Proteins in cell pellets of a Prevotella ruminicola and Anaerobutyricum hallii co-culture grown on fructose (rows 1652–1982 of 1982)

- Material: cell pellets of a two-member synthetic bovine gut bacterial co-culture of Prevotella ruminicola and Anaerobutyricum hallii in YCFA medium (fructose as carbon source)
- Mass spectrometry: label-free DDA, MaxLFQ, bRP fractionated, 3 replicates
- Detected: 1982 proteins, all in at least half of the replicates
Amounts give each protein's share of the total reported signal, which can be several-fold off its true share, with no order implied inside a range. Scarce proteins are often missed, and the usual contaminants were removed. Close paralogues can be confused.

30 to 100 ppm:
AVO73846.1 (FprA family A-type flavoprotein) from Megasphaera elsdenii; AVO74144.1 (flagellar motor protein MotB) from Megasphaera elsdenii; AVO74417.1 (elongation factor G) from Megasphaera elsdenii; AVO74432.1 (50S ribosomal protein L14) from Megasphaera elsdenii; AVO74511.1 (phosphoglycerate kinase) from Megasphaera elsdenii; AVO74792.1 (cell division protein FtsZ) from Megasphaera elsdenii; AVO74805.1 (trigger factor) from Megasphaera elsdenii; AVO74917.1 (30S ribosomal protein S9) from Megasphaera elsdenii; AVO74959.1 (Fe-S cluster assembly ATPase SufC) from Megasphaera elsdenii; AVO75038.1 (hypothetical protein C6362_08905) from Megasphaera elsdenii; CS2D02G573000.1; CS3D02G052100.1.cds1; CS5D02G492400.1; SHI18757.1 (Rubrerythrin) from Butyrivibrio fibrisolvens; WP_005349461.1 (septation protein SpoVG) from Anaerobutyricum hallii; WP_013063005.1 (hypothetical protein) from Prevotella ruminicola; WP_013063106.1 (single-stranded-DNA-specific exonuclease RecJ).
WP_013063111.1 (methionine synthase) from Prevotella ruminicola; WP_013063127.1 (serine dehydratase subunit alpha family protein) from Prevotella ruminicola; WP_013063189.1 (exodeoxyribonuclease VII large subunit) from Prevotella ruminicola; WP_013063226.1 (FAD-binding protein) from Prevotella ruminicola; WP_013063254.1 (hypothetical protein) from Prevotella ruminicola; WP_013063265.1 (L-aspartate oxidase); WP_013063292.1 (HAD family phosphatase) from Prevotella ruminicola; WP_013063294.1 (glycoside hydrolase family 16 protein) from Prevotella ruminicola; WP_013063297.1 (anthranilate synthase component I family protein) from Prevotella ruminicola; WP_013063352.1 (radical SAM protein) from Prevotella ruminicola; WP_013063385.1 (hypothetical protein) from Prevotella ruminicola; WP_013063409.1 (thiamine phosphate synthase); WP_013063432.1 (TonB-dependent receptor) from Prevotella ruminicola; WP_013063489.1 (hypothetical protein) from Prevotella ruminicola; WP_013063502.1 (polyprenol monophosphomannose synthase); WP_013063534.1 (DNA-binding protein) from Prevotella ruminicola; WP_013063569.1 (type IX secretion system sortase PorU) from Prevotella ruminicola.
WP_013063573.1 (surface protein) from Prevotella ruminicola; WP_013063599.1 (SPOR domain-containing protein) from Prevotella ruminicola; WP_013063633.1 (TetR/AcrR family transcriptional regulator); WP_013063656.1 (excinuclease ABC subunit UvrA) from Prevotella ruminicola; WP_013063659.1 (response regulator transcription factor); WP_013063726.1 (glycoside hydrolase family 97 protein) from Prevotella ruminicola; WP_013063732.1 (hypothetical protein) from Prevotella ruminicola; WP_013063756.1 (TolC family protein) from Prevotella ruminicola; WP_013063781.1 (hypothetical protein) from Prevotella ruminicola; WP_013063792.1 (mannose-6-phosphate isomerase); WP_013063827.1 (Holliday junction resolvase RuvX); WP_013063836.1 (tetratricopeptide repeat protein) from Prevotella ruminicola; WP_013063846.1 (Fe-S cluster domain-containing protein); WP_013063869.1 (MarR family transcriptional regulator) from Prevotella ruminicola; WP_013063870.1 (RNA polymerase sigma factor); WP_013063880.1 (DEAD/DEAH box helicase) from Prevotella ruminicola; WP_013063881.1 (Rne/Rng family ribonuclease) from Prevotella ruminicola.
WP_013063929.1 (histidine-type phosphatase) from Prevotella ruminicola; WP_013063944.1 (Nif3-like dinuclear metal center hexameric protein) from Prevotella ruminicola; WP_013063970.1 (VWA domain-containing protein); WP_013064056.1 (hypothetical protein) from Prevotella ruminicola; WP_013064097.1 (hypothetical protein) from Prevotella ruminicola; WP_013064104.1 (heavy metal-binding domain-containing protein); WP_013064127.1 (ABC transporter permease) from Prevotella ruminicola; WP_013064143.1 (hypothetical protein) from Prevotella ruminicola; WP_013064145.1 (TIGR03905 family TSCPD domain-containing protein); WP_013064156.1 (AI-2E family transporter) from Prevotella ruminicola; WP_013064157.1 (ABC transporter ATP-binding protein); WP_013064238.1 (NAD(P)-binding protein) from Prevotella ruminicola; WP_013064274.1 (peptidoglycan DD-metalloendopeptidase family protein) from Prevotella ruminicola; WP_013064317.1 (ribosome biogenesis GTPase Der) from Prevotella ruminicola; WP_013064355.1 (23S rRNA (adenine(2503)-C(2))-methyltransferase RlmN) from Prevotella ruminicola; WP_013064361.1 (GNAT family N-acetyltransferase) from Prevotella ruminicola; WP_013064367.1 (ATP-binding protein).
WP_013064408.1 (glutamate 5-kinase); WP_013064415.1 (1-acyl-sn-glycerol-3-phosphate acyltransferase) from Prevotella ruminicola; WP_013064432.1 (cytidylate kinase-like family protein) from Prevotella ruminicola; WP_013064433.1 (exodeoxyribonuclease III) from Prevotella ruminicola; WP_013064452.1 (ATP-dependent Clp protease ATP-binding subunit ClpA) from Prevotella ruminicola; WP_013064476.1 (DNA cytosine methyltransferase) from Prevotella ruminicola; WP_013064490.1 (hypothetical protein) from Prevotella ruminicola; WP_013064645.1 (GSCFA domain-containing protein) from Prevotella ruminicola; WP_013064647.1 (3-dehydroquinate synthase); WP_013064659.1 (glycoside hydrolase family 88 protein) from Prevotella ruminicola; WP_013064666.1 (NAD-dependent DNA ligase LigA) from Prevotella ruminicola; WP_013064680.1 (3-isopropylmalate dehydratase small subunit); WP_013064681.1 (excinuclease ABC subunit UvrA) from Prevotella ruminicola; WP_013064685.1 (glycosyltransferase) from Prevotella ruminicola; WP_013064700.1 (glutamate racemase); WP_013064798.1 (hypothetical protein) from Prevotella ruminicola; WP_013064822.1 (AAA family ATPase) from Prevotella ruminicola.
WP_013064835.1 (magnesium transporter CorA family protein); WP_013064861.1 (PaaI family thioesterase); WP_013064863.1 (AraC family transcriptional regulator); WP_013064870.1 (type IX secretion system protein PorQ) from Prevotella ruminicola; WP_013064885.1 (MBL fold metallo-hydrolase) from Prevotella ruminicola; WP_013064888.1 (divergent AAA domain-containing protein) from Prevotella ruminicola; WP_013064923.1 (helix-turn-helix domain-containing protein) from Prevotella ruminicola; WP_013064957.1 (bifunctional demethylmenaquinone methyltransferase/2-methoxy-6-polyprenyl-1,4-benzoquinol methylase UbiE); WP_013065003.1 (hypothetical protein); WP_013065043.1 (cellulase family glycosylhydrolase) from Prevotella ruminicola; WP_013065064.1 (DNA translocase FtsK) from Prevotella ruminicola; WP_013065083.1 (hypothetical protein) from Prevotella ruminicola; WP_013065108.1 (glycoside hydrolase family 2) from Prevotella ruminicola; WP_013065120.1 (transporter substrate-binding domain-containing protein) from Prevotella ruminicola; WP_013065144.1 (sensor histidine kinase) from Prevotella ruminicola; WP_013065155.1 (ATP-dependent DNA helicase RecG) from Prevotella ruminicola; WP_013065164.1 (carboxylesterase family protein) from Prevotella ruminicola.
WP_013065168.1 (amidohydrolase) from Prevotella ruminicola; WP_013065179.1 (alpha/beta hydrolase) from Prevotella ruminicola; WP_013065187.1 (hypothetical protein) from Prevotella ruminicola; WP_013065205.1 (NADPH-dependent 7-cyano-7-deazaguanine reductase QueF) from Prevotella ruminicola; WP_013065216.1 (linear amide C-N hydrolase) from Prevotella ruminicola; WP_013065224.1 (DUF3089 domain-containing protein) from Prevotella ruminicola; WP_013065237.1 (RagB/SusD family nutrient uptake outer membrane protein) from Prevotella ruminicola; WP_013065264.1 (RagB/SusD family nutrient uptake outer membrane protein) from Prevotella ruminicola; WP_013065266.1 (type III pantothenate kinase) from Prevotella ruminicola; WP_013065351.1 (hypothetical protein) from Prevotella ruminicola; WP_013065443.1 (sulfatase-like hydrolase/transferase) from Prevotella ruminicola; WP_013065466.1 (DNA recombination protein RmuC) from Prevotella ruminicola; WP_013065485.1 (LacI family transcriptional regulator); WP_013065503.1 (hypothetical protein) from Prevotella ruminicola; WP_013065516.1 (WxcM-like domain-containing protein) from Prevotella ruminicola; WP_013065649.1 (ABC transporter substrate-binding protein) from Prevotella ruminicola; WP_013065653.1 (RagB/SusD family nutrient uptake outer membrane protein) from Prevotella ruminicola.
WP_013065656.1 (neutral zinc metallopeptidase) from Prevotella ruminicola; WP_013065659.1 (hypothetical protein) from Prevotella ruminicola; WP_013065666.1 (RagB/SusD family nutrient uptake outer membrane protein); WP_013065719.1 (acyltransferase); WP_013065732.1 (tRNA uridine-5-carboxymethylaminomethyl(34) synthesis enzyme MnmG) from Prevotella ruminicola; WP_015529876.1 (hypothetical protein); WP_021906148.1 (chromosomal replication initiator protein DnaA); WP_021906887.1 (16S rRNA (adenine(1518)-N(6)/adenine(1519)-N(6))-dimethyltransferase RsmA) from Anaerobutyricum hallii; WP_021906994.1 (XTP/dITP diphosphatase) from Anaerobutyricum hallii; WP_021907212.1 (thymidylate synthase); WP_021907531.1 (S-ribosylhomocysteine lyase) from Anaerobutyricum hallii; WP_021907556.1 (metal ABC transporter ATP-binding protein) from Anaerobutyricum hallii; WP_021907809.1 (F0F1 ATP synthase subunit B); WP_021907898.1 (acetolactate synthase small subunit); WP_033150025.1 (DNA mismatch repair protein MutT); WP_033151271.1 (DUF4861 domain-containing protein); WP_041385505.1 (HD domain-containing protein) from Prevotella ruminicola.
WP_041385523.1 (hypothetical protein) from Prevotella ruminicola; WP_041385545.1 (hypothetical protein) from Prevotella ruminicola; WP_041385559.1 (insulinase family protein) from Prevotella ruminicola; WP_041385636.1 (type I methionyl aminopeptidase); WP_041385660.1 (cytidylate kinase-like family protein); WP_041385705.1 (hypothetical protein) from Prevotella ruminicola; WP_041385753.1 (hypothetical protein) from Prevotella ruminicola; WP_041385775.1 (hypothetical protein) from Prevotella ruminicola; WP_041385780.1 (nicotinate-nucleotide--dimethylbenzimidazole phosphoribosyltransferase) from Prevotella ruminicola; WP_041385861.1 (CRISPR-associated protein Csn1) from Prevotella ruminicola; WP_041385906.1 (glycosyltransferase family 2 protein) from Prevotella ruminicola; WP_041385964.1 (tetratricopeptide repeat protein) from Prevotella ruminicola; WP_041385994.1 (TonB-dependent receptor) from Prevotella ruminicola; WP_041386006.1 (DUF4160 domain-containing protein) from Prevotella ruminicola; WP_041386208.1 (glycoside hydrolase family 92 protein) from Prevotella ruminicola; WP_041386588.1 (alpha-amylase) from Prevotella ruminicola; WP_041386719.1 (RagB/SusD family nutrient uptake outer membrane protein) from Prevotella ruminicola.
WP_049769071.1 (hypothetical protein) from Prevotella ruminicola; WP_049769121.1 (RagB/SusD family nutrient uptake outer membrane protein) from Prevotella ruminicola; WP_049769205.1 (hypothetical protein) from Prevotella ruminicola; WP_074683580.1 (GLPGLI family protein) from Prevotella ruminicola; WP_080517154.1 (TonB-dependent receptor) from Prevotella ruminicola; WP_080517159.1 (insulinase family protein) from Prevotella ruminicola; WP_080517160.1 (SpoIIE family protein phosphatase) from Prevotella ruminicola; WP_080517165.1 (DUF4105 domain-containing protein) from Prevotella ruminicola; WP_080517193.1 (HAMP domain-containing histidine kinase); WP_096238943.1 (exodeoxyribonuclease III); WP_096239031.1 (glutamate synthase subunit beta) from Anaerobutyricum hallii; WP_096239063.1 (HPr family phosphocarrier protein) from Anaerobutyricum hallii; WP_096239071.1 (hypothetical protein) from Anaerobutyricum hallii; WP_096239092.1 (2Fe-2S iron-sulfur cluster binding domain-containing protein) from Anaerobutyricum hallii; WP_096239099.1 (histidinol-phosphate transaminase) from Anaerobutyricum hallii; WP_096239110.1 (DegV family protein) from Anaerobutyricum hallii; WP_096239188.1 from Anaerobutyricum hallii.
WP_096239204.1 (4Fe-4S dicluster domain-containing protein); WP_096239205.1 (sulfurtransferase TusA family protein); WP_096239208.1 (molybdopterin-synthase adenylyltransferase MoeB) from Anaerobutyricum hallii; WP_096239300.1 (serine/threonine transporter SstT) from Anaerobutyricum hallii; WP_096239339.1 (UDP-N-acetylmuramoyl-tripeptide--D-alanyl-D-alanine ligase); WP_096239395.1 (heavy metal translocating P-type ATPase) from Anaerobutyricum hallii; WP_096239409.1 (radical SAM protein); WP_096239436.1 (ABC-F type ribosomal protection protein) from Anaerobutyricum hallii; WP_096239439.1 (aminotransferase class I/II-fold pyridoxal phosphate-dependent enzyme) from Anaerobutyricum hallii; WP_096239497.1 (Hsp33 family molecular chaperone HslO); WP_096239566.1 (homoserine dehydrogenase) from Anaerobutyricum hallii; WP_096239570.1 (thioether cross-link-forming SCIFF peptide maturase) from Anaerobutyricum hallii; WP_096239593.1 (histidinol dehydrogenase); WP_096240275.1 (4Fe-4S dicluster domain-containing protein) from Anaerobutyricum hallii; WP_096240281.1 (cysteine synthase A); WP_096240316.1 from Anaerobutyricum hallii; WP_096240322.1 (TIGR03960 family B12-binding radical SAM protein) from Anaerobutyricum hallii.
WP_096240390.1 (chorismate synthase) from Anaerobutyricum hallii; WP_096240475.1 (16S rRNA (cytosine(1402)-N(4))-methyltransferase RsmH) from Anaerobutyricum hallii; WP_096240495.1 (PTS sorbitol transporter subunit IIB); WP_096240832.1 (4Fe-4S binding protein) from Anaerobutyricum hallii; WP_096240837.1 (aspartate--tRNA ligase); WP_096240982.1 (Crp/Fnr family transcriptional regulator) from Anaerobutyricum hallii; WP_096241168.1 (galactose mutarotase) from Anaerobutyricum hallii; WP_096241262.1 (endonuclease MutS2) from Anaerobutyricum hallii; WP_096241277.1 (asparagine--tRNA ligase) from Anaerobutyricum hallii; WP_096241289.1 (DEAD/DEAH box helicase) from Anaerobutyricum hallii; WP_096241315.1 (hypoxanthine phosphoribosyltransferase) from Anaerobutyricum hallii; WP_096241381.1 (penicillin-binding protein) from Anaerobutyricum hallii; WP_096241384.1 (hypothetical protein) from Anaerobutyricum hallii; WP_096241502.1 (ParB/RepB/Spo0J family partition protein); WP_096241559.1 (MurR/RpiR family transcriptional regulator); WP_096241649.1 (glycyl-radical enzyme activating protein); WP_096241677.1 from Anaerobutyricum hallii.
WP_096241679.1 (TAXI family TRAP transporter solute-binding subunit) from Anaerobutyricum hallii; WP_143040018.1 (hypothetical protein) from Prevotella ruminicola; WP_143040053.1 (endolytic transglycosylase MltG) from Prevotella ruminicola; WP_143040077.1 (SusC/RagA family TonB-linked outer membrane protein); WP_143040088.1 (rhamnogalacturonan acetylesterase) from Prevotella ruminicola; WP_143040116.1 (hypothetical protein) from Prevotella ruminicola; WP_143040142.1 (DNA cytosine methyltransferase) from Prevotella ruminicola; WP_143040151.1 (M15 family metallopeptidase) from Prevotella ruminicola; WP_148214879.1 (alpha-N-arabinofuranosidase) from Prevotella ruminicola.

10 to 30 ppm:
AVO73736.1 (LL-diaminopimelate aminotransferase) from Megasphaera elsdenii; AVO74010.1 (flavodoxin) from Megasphaera elsdenii; AVO74416.1 (30S ribosomal protein S7) from Megasphaera elsdenii; AVO74434.1 (50S ribosomal protein L5) from Megasphaera elsdenii; AVO74437.1 (50S ribosomal protein L6) from Megasphaera elsdenii; AVO74439.1 (30S ribosomal protein S5) from Megasphaera elsdenii; AVO74635.1 (elongation factor P) from Megasphaera elsdenii; AVO74961.1 (SufD family Fe-S cluster assembly protein) from Megasphaera elsdenii; AVO75195.1 (F0F1 ATP synthase subunit beta) from Megasphaera elsdenii; WP_013063021.1 (hypothetical protein) from Prevotella ruminicola; WP_013063100.1 (5-methyltetrahydrofolate--homocysteine methyltransferase) from Prevotella ruminicola; WP_013063129.1 (chromosomal replication initiator protein DnaA) from Prevotella ruminicola; WP_013063186.1 (cadmium-translocating P-type ATPase) from Prevotella ruminicola; WP_013063278.1 (PAS domain-containing sensor histidine kinase) from Prevotella ruminicola; WP_013063296.1 (hypothetical protein) from Prevotella ruminicola; WP_013063321.1 (DNA repair protein RadA); WP_013063325.1 (LptE family protein); WP_013063376.1 (SusC/RagA family TonB-linked outer membrane protein) from Prevotella ruminicola; WP_013063417.1 (LicD family protein); WP_013063440.1 (hypothetical protein); WP_013063459.1 (DUF1016 family protein) from Prevotella ruminicola; WP_013063476.1 (LL-diaminopimelate aminotransferase); WP_013063563.1 (UvrD-helicase domain-containing protein) from Prevotella ruminicola; WP_013063598.1 (glutaminase); WP_013063624.1 (hypothetical protein) from Prevotella ruminicola; WP_013063655.1 (glycoside hydrolase) from Prevotella ruminicola; WP_013063750.1 (HaeIII family restriction endonuclease) from Prevotella ruminicola.
WP_013063754.1 (ATP-dependent Clp protease ATP-binding subunit) from Prevotella ruminicola; WP_013063818.1 (chloramphenicol O-acetyltransferase) from Prevotella ruminicola; WP_013063819.1 (PspC domain-containing protein); WP_013063908.1 (phosphoserine phosphatase SerB) from Prevotella ruminicola; WP_013063923.1 (OmpA family protein) from Prevotella ruminicola; WP_013064013.1 (family 43 glycosylhydrolase) from Prevotella ruminicola; WP_013064023.1 (AhpC/TSA family protein) from Prevotella ruminicola; WP_013064044.1 (HAD family phosphatase); WP_013064047.1 (glycosyltransferase family 4 protein) from Prevotella ruminicola; WP_013064103.1 (transglycosylase SLT domain-containing protein) from Prevotella ruminicola; WP_013064113.1 (hypothetical protein) from Prevotella ruminicola; WP_013064203.1 (HDIG domain-containing protein) from Prevotella ruminicola; WP_013064221.1 (glycosyltransferase) from Prevotella ruminicola; WP_013064310.1 (NAD-dependent epimerase/dehydratase family protein) from Prevotella ruminicola; WP_013064366.1 (response regulator transcription factor) from Prevotella ruminicola; WP_013064374.1 (type I methionyl aminopeptidase); WP_013064409.1 (restriction endonuclease subunit S) from Prevotella ruminicola; WP_013064467.1 (DUF4435 domain-containing protein) from Prevotella ruminicola; WP_013064478.1 (ATP-binding protein) from Prevotella ruminicola; WP_013064513.1 (anthranilate phosphoribosyltransferase) from Prevotella ruminicola; WP_013064517.1 (nucleotidyltransferase) from Prevotella ruminicola; WP_013064605.1 (FimB/Mfa2 family fimbrial subunit) from Prevotella ruminicola; WP_013064794.1 (carboxypeptidase-like regulatory domain-containing protein) from Prevotella ruminicola; WP_013065070.1 (endonuclease III) from Prevotella ruminicola; WP_013065145.1 (YgiQ family radical SAM protein) from Prevotella ruminicola; WP_013065272.1 (tRNA threonylcarbamoyladenosine dehydratase) from Prevotella ruminicola; WP_013065353.1 (FtsX-like permease family protein).
WP_013065462.1 (TonB-dependent receptor) from Prevotella ruminicola; WP_013065517.1 (hybrid sensor histidine kinase/response regulator transcription factor) from Prevotella ruminicola; WP_013065528.1 (NUDIX domain-containing protein) from Prevotella ruminicola; WP_013065565.1 (glycosyl transferase) from Prevotella ruminicola; WP_013065646.1 (LysR family transcriptional regulator) from Prevotella ruminicola; WP_013065713.1 (protoporphyrinogen oxidase) from Prevotella ruminicola; WP_021906400.1 (molybdopterin-binding protein); WP_021906796.1 (bifunctional (p)ppGpp synthetase/guanosine-3',5'-bis(diphosphate) 3'-pyrophosphohydrolase); WP_021906936.1 (endonuclease III) from Anaerobutyricum hallii; WP_021907578.1 (arginine repressor); WP_021907930.1 (type I DNA topoisomerase); WP_033150532.1 (RagB/SusD family nutrient uptake outer membrane protein); WP_041385661.1 (ATP-binding cassette domain-containing protein) from Prevotella ruminicola; WP_041385767.1 (hypothetical protein) from Prevotella ruminicola; WP_041385917.1 (exopolygalacturonase) from Prevotella ruminicola; WP_041385985.1 (mechanosensitive ion channel) from Prevotella ruminicola; WP_041386092.1 (hypothetical protein) from Prevotella ruminicola; WP_041386107.1 (nucleoside phosphorylase) from Prevotella ruminicola; WP_041386134.1 (hybrid sensor histidine kinase/response regulator transcription factor) from Prevotella ruminicola; WP_041386193.1 (transpeptidase family protein); WP_041386356.1 (glycosyhydrolase) from Prevotella ruminicola; WP_041386366.1 (DUF4982 domain-containing protein) from Prevotella ruminicola; WP_041386661.1 (Abi family protein) from Prevotella ruminicola; WP_041386943.1 (RNA polymerase factor sigma-54) from Prevotella ruminicola; WP_049769216.1 (ABC transporter permease) from Prevotella ruminicola; WP_080517214.1 (hypothetical protein) from Prevotella ruminicola; WP_091858200.1 (sodium-translocating pyrophosphatase).
WP_096238852.1 (alanine racemase) from Anaerobutyricum hallii; WP_096238895.1 (helix-turn-helix domain-containing protein) from Anaerobutyricum hallii; WP_096238918.1 (tRNA (guanosine(46)-N7)-methyltransferase TrmB); WP_096239014.1 (methylenetetrahydrofolate reductase) from Anaerobutyricum hallii; WP_096239023.1 (shikimate dehydrogenase) from Anaerobutyricum hallii; WP_096239060.1 (UDP-N-acetylmuramate dehydrogenase) from Anaerobutyricum hallii; WP_096239238.1 (SufD family Fe-S cluster assembly protein); WP_096239296.1 (UDP-N-acetylmuramoyl-L-alanine--D-glutamate ligase); WP_096239308.1 (ribulokinase); WP_096239320.1 (hypothetical protein) from Anaerobutyricum hallii; WP_096239408.1 (pyridoxamine kinase) from Anaerobutyricum hallii; WP_096239420.1 (replication-associated recombination protein A); WP_096239515.1 (1,4-alpha-glucan branching protein GlgB) from Anaerobutyricum hallii; WP_096239585.1 (acyl--CoA ligase); WP_096239592.1 (ATP phosphoribosyltransferase regulatory subunit) from Anaerobutyricum hallii; WP_096239900.1 (DUF262 domain-containing protein) from Anaerobutyricum hallii; WP_096240430.1 (bifunctional ornithine acetyltransferase/N-acetylglutamate synthase); WP_096240501.1 (shikimate kinase) from Anaerobutyricum hallii; WP_096240834.1 (hypothetical protein); WP_096240911.1 (NAD(+) synthase) from Anaerobutyricum hallii; WP_096240963.1 (hypothetical protein) from Anaerobutyricum hallii; WP_096241107.1 (dUTP diphosphatase) from Anaerobutyricum hallii; WP_096241260.1 (HD domain-containing protein); WP_096241265.1 (hypothetical protein) from Anaerobutyricum hallii; WP_096241304.1 (response regulator) from Anaerobutyricum hallii; WP_096241305.1 (hypothetical protein) from Anaerobutyricum hallii; WP_096241378.1 (UDP-N-acetylmuramate--L-alanine ligase) from Anaerobutyricum hallii.
WP_096241544.1 (ABC transporter ATP-binding protein); WP_096241563.1 (bifunctional oligoribonuclease/PAP phosphatase NrnA); WP_143040056.1 (TlpA family protein disulfide reductase) from Prevotella ruminicola.

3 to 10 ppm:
AVO74426.1 (30S ribosomal protein S19) from Megasphaera elsdenii; CS5A02G469300.1; WP_013065451.1 (glycoside hydrolase family 97 protein) from Prevotella ruminicola; WP_041386497.1 (BamA/TamA family outer membrane protein) from Prevotella ruminicola; WP_096239266.1 (aminopeptidase P family protein) from Anaerobutyricum hallii; WP_096239488.1 (ribonuclease R) from Anaerobutyricum hallii; WP_096240869.1 (tRNA (adenosine(37)-N6)-threonylcarbamoyltransferase complex transferase subunit TsaD) from Anaerobutyricum hallii.